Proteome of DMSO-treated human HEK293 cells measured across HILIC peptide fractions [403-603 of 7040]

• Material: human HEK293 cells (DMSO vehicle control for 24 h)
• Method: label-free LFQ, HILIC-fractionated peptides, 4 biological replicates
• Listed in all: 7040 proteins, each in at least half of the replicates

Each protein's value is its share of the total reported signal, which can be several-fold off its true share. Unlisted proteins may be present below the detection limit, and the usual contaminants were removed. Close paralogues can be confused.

| Gene name | Protein | Share (%) | Seen in |
| --- | --- | --- | --- |
| PTGES3 | Prostaglandin E synthase 3 | 0.049 | 4/4 |
| RCN1 | Reticulocalbin-1 | 0.049 | 4/4 |
| DNAJC8 | DnaJ homolog subfamily C member 8 | 0.049 | 4/4 |
| HNRNPDL | Heterogeneous nuclear ribonucleoprotein D-like | 0.049 | 4/4 |
| SRM | Spermidine synthase | 0.049 | 4/4 |
| WDR1 | WD repeat-containing protein 1 | 0.049 | 4/4 |
| GLRX3 | Glutaredoxin-3 | 0.049 | 4/4 |
| EPRS1 | Bifunctional glutamate/proline--tRNA ligase | 0.049 | 4/4 |
| CAD | Multifunctional protein CAD | 0.049 | 4/4 |
| PCMT1 | Protein-L-isoaspartate(D-aspartate) O-methyltransferase | 0.049 | 4/4 |
| ESD | S-formylglutathione hydrolase | 0.048 | 4/4 |
| G3BP1 | Ras GTPase-activating protein-binding protein 1 | 0.048 | 4/4 |
| NAMPT | Nicotinamide phosphoribosyltransferase | 0.048 | 4/4 |
| FKBP1A | Peptidyl-prolyl cis-trans isomerase FKBP1A | 0.048 | 4/4 |
| GART | Trifunctional purine biosynthetic protein adenosine-3 | 0.048 | 4/4 |
| SNU13 | NHP2-like protein 1 | 0.048 | 4/4 |
| DLD | Dihydrolipoyl dehydrogenase, mitochondrial | 0.048 | 4/4 |
| PSMA4 | Proteasome subunit alpha type-4 | 0.048 | 4/4 |
| RANGAP1 | Ran GTPase-activating protein 1 | 0.048 | 4/4 |
| IMMT | MICOS complex subunit MIC60 | 0.048 | 4/4 |
| TLN1 | Talin-1 | 0.048 | 4/4 |
| SUPT16H | FACT complex subunit SPT16 | 0.048 | 4/4 |
| PRMT1 | Protein arginine N-methyltransferase 1 | 0.047 | 4/4 |
| MT-CO2 | Cytochrome c oxidase subunit 2 | 0.047 | 4/4 |
| AK2 | Adenylate kinase 2, mitochondrial | 0.047 | 4/4 |
| HSD17B4 | Peroxisomal multifunctional enzyme type 2 | 0.047 | 4/4 |
| FKBP3 | Peptidyl-prolyl cis-trans isomerase FKBP3 | 0.047 | 4/4 |
| FLNA | Filamin-A | 0.047 | 4/4 |
| UQCRC2 | Cytochrome b-c1 complex subunit 2, mitochondrial | 0.047 | 4/4 |
| HNRNPH3 | Heterogeneous nuclear ribonucleoprotein H3 | 0.047 | 4/4 |
| FBL | rRNA 2'-O-methyltransferase fibrillarin | 0.047 | 4/4 |
| H2AX | Histone H2AX | 0.047 | 4/4 |
| PRPS1 | Ribose-phosphate pyrophosphokinase 1 | 0.047 | 4/4 |
| SRRT | Serrate RNA effector molecule homolog | 0.046 | 4/4 |
| RPL32 | Large ribosomal subunit protein eL32 | 0.046 | 4/4 |
| CKAP5 | Cytoskeleton-associated protein 5 | 0.046 | 4/4 |
| MARCKSL1 | MARCKS-related protein | 0.046 | 4/4 |
| SAFB | Scaffold attachment factor B1 | 0.046 | 4/4 |
| KARS1 | Lysine--tRNA ligase | 0.046 | 4/4 |
| KRT18 | Keratin, type I cytoskeletal 18 | 0.046 | 4/4 |
| PSMA1 | Proteasome subunit alpha type-1 | 0.046 | 4/4 |
| PDIA4 | Protein disulfide-isomerase A4 | 0.045 | 4/4 |
| TOP1 | DNA topoisomerase 1 | 0.045 | 4/4 |
| KRT8 | Keratin, type II cytoskeletal 8 | 0.045 | 4/4 |
| TPR | Nucleoprotein TPR | 0.045 | 4/4 |
| PDCD5 | Programmed cell death protein 5 | 0.045 | 4/4 |
| CHMP2A | Charged multivesicular body protein 2a | 0.045 | 4/4 |
| SRSF9 | Serine/arginine-rich splicing factor 9 | 0.045 | 4/4 |
| ETF1 | Eukaryotic peptide chain release factor subunit 1 | 0.045 | 4/4 |
| H1-10 | Histone H1.10 | 0.045 | 4/4 |
| ATP1B3 | Sodium/potassium-transporting ATPase subunit beta-3 | 0.045 | 4/4 |
| NDRG1 | Protein NDRG1 | 0.045 | 4/4 |
| CPSF2 | Cleavage and polyadenylation specificity factor subunit 2 | 0.045 | 4/4 |
| UBE2I | SUMO-conjugating enzyme UBC9 | 0.045 | 4/4 |
| RTCB | RNA-splicing ligase RtcB homolog | 0.045 | 4/4 |
| DNAJA1 | DnaJ homolog subfamily A member 1 | 0.045 | 4/4 |
| BCLAF1 | Bcl-2-associated transcription factor 1 | 0.044 | 4/4 |
| MCM4 | DNA replication licensing factor MCM4 | 0.044 | 4/4 |
| IARS1 | Isoleucine--tRNA ligase, cytoplasmic | 0.044 | 4/4 |
| TXNDC5 | Thioredoxin domain-containing protein 5 | 0.044 | 4/4 |
| RUVBL1 | RuvB-like 1 | 0.044 | 4/4 |
| LYAR | Cell growth-regulating nucleolar protein | 0.044 | 4/4 |
| BCAP31 | B-cell receptor-associated protein 31 | 0.044 | 4/4 |
| RCC2 | Protein RCC2 | 0.043 | 4/4 |
| MCM6 | DNA replication licensing factor MCM6 | 0.043 | 4/4 |
| SLC25A11 | Mitochondrial 2-oxoglutarate/malate carrier protein | 0.043 | 4/4 |
| ARCN1 | Coatomer subunit delta | 0.043 | 4/4 |
| ENO2 | Gamma-enolase | 0.043 | 4/4 |
| EIF2S3/EIF2S3B | Eukaryotic translation initiation factor 2 subunit 3 | 0.043 | 4/4 |
| ECHS1 | Enoyl-CoA hydratase, mitochondrial | 0.042 | 4/4 |
| PSMD6 | 26S proteasome non-ATPase regulatory subunit 6 | 0.042 | 4/4 |
| RPS27L | Ribosomal protein eS27-like | 0.042 | 4/4 |
| ARF1 | ADP-ribosylation factor 1 | 0.042 | 4/4 |
| CDK12 | Cyclin-dependent kinase 12 | 0.042 | 4/4 |
| SRSF4 | Serine/arginine-rich splicing factor 4 | 0.042 | 4/4 |
| BANF1 | Barrier-to-autointegration factor | 0.042 | 4/4 |
| CDK1 | Cyclin-dependent kinase 1 | 0.042 | 4/4 |
| IPO5 | Importin-5 | 0.042 | 4/4 |
| RPL36A | Large ribosomal subunit protein eL42 | 0.042 | 4/4 |
| ANP32E | Acidic leucine-rich nuclear phosphoprotein 32 family member E | 0.041 | 4/4 |
| HAT1 | Histone acetyltransferase type B catalytic subunit | 0.041 | 4/4 |
| STRAP | Serine-threonine kinase receptor-associated protein | 0.041 | 4/4 |
| GNB1 | Guanine nucleotide-binding protein G(I)/G(S)/G(T) subunit beta-1 | 0.041 | 4/4 |
| ELOB | Elongin-B | 0.041 | 4/4 |
| HDGF | Hepatoma-derived growth factor | 0.041 | 4/4 |
| HMGCS1 | Hydroxymethylglutaryl-CoA synthase, cytoplasmic | 0.041 | 4/4 |
| CDKN2A | Cyclin-dependent kinase inhibitor 2A | 0.041 | 4/4 |
| PSMB2 | Proteasome subunit beta type-2 | 0.041 | 4/4 |
| H1-1 | Histone H1.1 | 0.041 | 4/4 |
| NPM3 | Nucleoplasmin-3 | 0.04 | 4/4 |
| PPP1CC | Serine/threonine-protein phosphatase PP1-gamma catalytic subunit | 0.04 | 4/4 |
| DYNLL1 | Dynein light chain 1, cytoplasmic | 0.04 | 4/4 |
| RUVBL2 | RuvB-like 2 | 0.04 | 4/4 |
| ATP5MG | ATP synthase F(0) complex subunit g, mitochondrial | 0.04 | 4/4 |
| NIPSNAP2 | Protein NipSnap homolog 2 | 0.04 | 4/4 |
| RAC1 | Ras-related C3 botulinum toxin substrate 1 | 0.04 | 4/4 |
| EIF3D | Eukaryotic translation initiation factor 3 subunit D | 0.039 | 4/4 |
| RAB1B | Ras-related protein Rab-1B | 0.039 | 4/4 |
| NPLOC4 | Nuclear protein localization protein 4 homolog | 0.039 | 4/4 |
| METTL15 | 12S rRNA N(4)-cytidine methyltransferase METTL15 | 0.039 | 4/4 |
| RPL38 | Large ribosomal subunit protein eL38 | 0.039 | 4/4 |
| IMPDH2 | Inosine-5'-monophosphate dehydrogenase 2 | 0.039 | 4/4 |
| KIF5B | Kinesin-1 heavy chain | 0.039 | 4/4 |
| ATP5PO | ATP synthase peripheral stalk subunit OSCP, mitochondrial | 0.039 | 4/4 |
| VAT1 | Synaptic vesicle membrane protein VAT-1 homolog | 0.039 | 4/4 |
| CUTA | Protein CutA | 0.039 | 4/4 |
| SSBP1 | Single-stranded DNA-binding protein, mitochondrial | 0.039 | 4/4 |
| EIF5B | Eukaryotic translation initiation factor 5B | 0.039 | 4/4 |
| SLIRP | SRA stem-loop-interacting RNA-binding protein, mitochondrial | 0.039 | 4/4 |
| CHORDC1 | Cysteine and histidine-rich domain-containing protein 1 | 0.039 | 4/4 |
| IDI1 | Isopentenyl-diphosphate Delta-isomerase 1 | 0.038 | 4/4 |
| SNRPG/SNRPGP15 | Small nuclear ribonucleoprotein G | 0.038 | 4/4 |
| COPB1 | Coatomer subunit beta | 0.038 | 4/4 |
| PDCD6IP | Programmed cell death 6-interacting protein | 0.038 | 4/4 |
| RBM8A | RNA-binding protein 8A | 0.038 | 4/4 |
| VCL | Vinculin | 0.038 | 4/4 |
| GLOD4 | Glyoxalase domain-containing protein 4 | 0.038 | 4/4 |
| GMPS | GMP synthase [glutamine-hydrolyzing] | 0.037 | 4/4 |
| VPS35 | Vacuolar protein sorting-associated protein 35 | 0.037 | 4/4 |
| SOD1 | Superoxide dismutase [Cu-Zn] | 0.037 | 4/4 |
| H2AC21 | Histone H2A type 2-B | 0.037 | 4/4 |
| PSMD4 | 26S proteasome non-ATPase regulatory subunit 4 | 0.037 | 4/4 |
| CAP1 | Adenylyl cyclase-associated protein 1 | 0.037 | 4/4 |
| SNRPB2 | U2 small nuclear ribonucleoprotein B'' | 0.037 | 4/4 |
| MCM2 | DNA replication licensing factor MCM2 | 0.037 | 4/4 |
| SNRPB/SNRPN | Small nuclear ribonucleoprotein-associated proteins B and B' | 0.037 | 4/4 |
| TOP2A | DNA topoisomerase 2-alpha | 0.037 | 4/4 |
| NAA50 | N-alpha-acetyltransferase 50 | 0.037 | 4/4 |
| CBX5 | Chromobox protein homolog 5 | 0.037 | 4/4 |
| MRI1 | Methylthioribose-1-phosphate isomerase | 0.037 | 4/4 |
| BOLA2 | BolA-like protein 2 | 0.037 | 4/4 |
| PABPC4 | Polyadenylate-binding protein 4 | 0.037 | 4/4 |
| PSMA7 | Proteasome subunit alpha type-7 | 0.037 | 4/4 |
| EIF3L | Eukaryotic translation initiation factor 3 subunit L | 0.037 | 4/4 |
| EIF2S1 | Eukaryotic translation initiation factor 2 subunit 1 | 0.037 | 4/4 |
| PSMD1 | 26S proteasome non-ATPase regulatory subunit 1 | 0.036 | 4/4 |
| IQGAP1 | Ras GTPase-activating-like protein IQGAP1 | 0.036 | 4/4 |
| ENSA | Alpha-endosulfine | 0.036 | 4/4 |
| RAB1A | Ras-related protein Rab-1A | 0.036 | 4/4 |
| SNRPA1 | U2 small nuclear ribonucleoprotein A' | 0.036 | 4/4 |
| DHX15 | ATP-dependent RNA helicase DHX15 | 0.036 | 4/4 |
| SSRP1 | FACT complex subunit SSRP1 | 0.036 | 4/4 |
| PCNP | PEST proteolytic signal-containing nuclear protein | 0.036 | 4/4 |
| AHNAK | Neuroblast differentiation-associated protein AHNAK | 0.036 | 4/4 |
| DCP1B | mRNA-decapping enzyme 1B | 0.036 | 4/4 |
| VARS1 | Valine--tRNA ligase | 0.036 | 4/4 |
| BTF3L4 | Transcription factor BTF3 homolog 4 | 0.036 | 4/4 |
| IDH3A | Isocitrate dehydrogenase [NAD] subunit alpha, mitochondrial | 0.036 | 4/4 |
| SMAP | Small acidic protein | 0.036 | 4/4 |
| UCHL1 | Ubiquitin carboxyl-terminal hydrolase isozyme L1 | 0.035 | 4/4 |
| RAB11B | Ras-related protein Rab-11B | 0.035 | 4/4 |
| PSMC3 | 26S proteasome regulatory subunit 6A | 0.035 | 4/4 |
| RAB5C | Ras-related protein Rab-5C | 0.035 | 4/4 |
| CDO1 | Cysteine dioxygenase type 1 | 0.035 | 4/4 |
| BAG2 | BAG family molecular chaperone regulator 2 | 0.035 | 4/4 |
| RPL18A | Large ribosomal subunit protein eL20 | 0.035 | 4/4 |
| TARDBP | TAR DNA-binding protein 43 | 0.035 | 4/4 |
| RPS26/RPS26P11 | Small ribosomal subunit protein eS26 | 0.035 | 4/4 |
| GCN1 | Stalled ribosome sensor GCN1 | 0.035 | 4/4 |
| SF3B5 | Splicing factor 3B subunit 5 | 0.035 | 4/4 |
| SEPTIN7 | Septin-7 | 0.035 | 4/4 |
| EEF1E1 | Eukaryotic translation elongation factor 1 epsilon-1 | 0.035 | 4/4 |
| TRMT112 | Multifunctional methyltransferase subunit TRM112-like protein | 0.035 | 4/4 |
| COX6A1 | Cytochrome c oxidase subunit 6A1, mitochondrial | 0.035 | 3/4 |
| UBE2L3 | Ubiquitin-conjugating enzyme E2 L3 | 0.035 | 4/4 |
| FARSA | Phenylalanine--tRNA ligase alpha subunit | 0.035 | 4/4 |
| SRP72 | Signal recognition particle subunit SRP72 | 0.035 | 4/4 |
| SARNP | SAP domain-containing ribonucleoprotein | 0.035 | 4/4 |
| SLC16A1 | Monocarboxylate transporter 1 | 0.034 | 4/4 |
| MCMBP | Mini-chromosome maintenance complex-binding protein | 0.034 | 4/4 |
| ABCF1 | ATP-binding cassette sub-family F member 1 | 0.034 | 4/4 |
| DRG1 | Developmentally-regulated GTP-binding protein 1 | 0.034 | 4/4 |
| SPTBN1 | Spectrin beta chain, non-erythrocytic 1 | 0.034 | 4/4 |
| PSMB6 | Proteasome subunit beta type-6 | 0.034 | 4/4 |
| BCCIP | BRCA2 and CDKN1A-interacting protein | 0.034 | 4/4 |
| MTPN | Myotrophin | 0.034 | 4/4 |
| SF3B3 | Splicing factor 3B subunit 3 | 0.034 | 4/4 |
| LTA4H | Leukotriene A-4 hydrolase | 0.034 | 4/4 |
| ATP5F1C | ATP synthase F(1) complex subunit gamma, mitochondrial | 0.034 | 4/4 |
| NPEPPS | Puromycin-sensitive aminopeptidase | 0.034 | 4/4 |
| MARS1 | Methionine--tRNA ligase, cytoplasmic | 0.034 | 4/4 |
| SRSF10 | Serine/arginine-rich splicing factor 10 | 0.034 | 4/4 |
| MYH10 | Myosin-10 | 0.034 | 4/4 |
| PUF60 | Poly(U)-binding-splicing factor PUF60 | 0.034 | 4/4 |
| PSME3 | Proteasome activator complex subunit 3 | 0.033 | 4/4 |
| ACOT7 | Cytosolic acyl coenzyme A thioester hydrolase | 0.033 | 4/4 |
| SPTAN1 | Spectrin alpha chain, non-erythrocytic 1 | 0.033 | 4/4 |
| PSMC1 | 26S proteasome regulatory subunit 4 | 0.033 | 4/4 |
| GOT1 | Aspartate aminotransferase, cytoplasmic | 0.033 | 4/4 |
| ADSS2 | Adenylosuccinate synthetase isozyme 2 | 0.033 | 4/4 |
| DLAT | Dihydrolipoyllysine-residue acetyltransferase component of pyruvate dehydrogenase complex, mitochondrial | 0.033 | 4/4 |
| GTF2I | General transcription factor II-I | 0.033 | 4/4 |
| RARS1 | Arginine--tRNA ligase, cytoplasmic | 0.033 | 4/4 |
| CORO1C | Coronin-1C | 0.033 | 4/4 |
| G3BP2 | Ras GTPase-activating protein-binding protein 2 | 0.033 | 4/4 |
| COQ6 | Ubiquinone biosynthesis monooxygenase COQ6, mitochondrial | 0.033 | 4/4 |
| URI1 | Unconventional prefoldin RPB5 interactor 1 | 0.033 | 4/4 |
| PRPF31 | U4/U6 small nuclear ribonucleoprotein Prp31 | 0.033 | 4/4 |
| PCBD1 | Pterin-4-alpha-carbinolamine dehydratase | 0.033 | 4/4 |
| EIF3C/EIF3CL | Eukaryotic translation initiation factor 3 subunit C | 0.033 | 4/4 |
| QARS1 | Glutamine--tRNA ligase | 0.033 | 4/4 |